== Mytilus galloprovincialis MGAL_10B078571 Beta-ureidopropionase ==

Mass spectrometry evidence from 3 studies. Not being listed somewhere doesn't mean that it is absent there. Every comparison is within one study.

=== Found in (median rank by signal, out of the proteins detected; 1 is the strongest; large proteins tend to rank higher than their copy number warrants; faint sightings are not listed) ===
• hemocytes | no. 320 of 1100 (1 study)
• oocytes | no. 1200 of 2700 (1 study)
• gill | no. 1800 of 3600 (1 study)